Title: Macaca mulatta SERPINB6 Serpin B6

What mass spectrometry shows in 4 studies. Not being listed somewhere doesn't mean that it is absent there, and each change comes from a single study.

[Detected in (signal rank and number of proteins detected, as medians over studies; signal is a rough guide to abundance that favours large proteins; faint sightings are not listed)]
thyroid gland; #230 of 5000 (1 study)
lung; #330 of 6200 (1 study)
fallopian tube; #410 of 6400 (1 study)
uterus; #360 of 4800 (1 study)
aortic arch; #540 of 4800 (1 study)
heart; #540 of 3300 (1 study)
femoral artery; #620 of 3500 (1 study)
carotid artery; #720 of 4500 (1 study)
kidney; #1100 of 5900 (1 study)
seminal plasma; #640 of 1600 (1 study)
stomach; #1300 of 6600 (1 study)
cecum; #1300 of 6500 (1 study)
pancreas; #1200 of 5300 (1 study)
skeletal muscle; #770 of 2000 (1 study)
femoral vein; #990 of 3300 (1 study)
skin of back; #1300 of 5300 (1 study)
pituitary gland; #1600 of 7200 (1 study)
spleen; #1600 of 6400 (1 study)
ovary; #1600 of 4400 (1 study)
facial skin; #1500 of 3400 (1 study)
thymus; #2400 of 6800 (1 study)
ileocecum; #2200 of 5300 (1 study)
duodenum; #2400 of 5900 (1 study)
adrenal gland; #3100 of 7100 (1 study)
hippocampus; #2800 of 5800 (1 study)
hypothalamus; #3200 of 6100 (1 study)
supramarginal gyrus; #3400 of 6200 (1 study)
frontal pole; #3900 of 6000 (1 study)

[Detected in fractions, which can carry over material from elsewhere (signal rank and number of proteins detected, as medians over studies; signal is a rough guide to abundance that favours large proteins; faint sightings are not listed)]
lens nucleus, water-soluble fraction; #13 of 180 (1 study)
lens nucleus, water-insoluble fraction; #22 of 270 (1 study)

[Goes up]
gestation day 110 vs day 85 — albumin-depleted amniotic fluid from pregnant rhesus macaques — 1.3x (n=7)

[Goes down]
water-insoluble vs water-soluble fraction, young — lens nucleus of female rhesus macaques — 3.7x (n=4)
water-insoluble vs water-soluble fraction, old — lens nucleus of female rhesus macaques — 3.5x (n=4)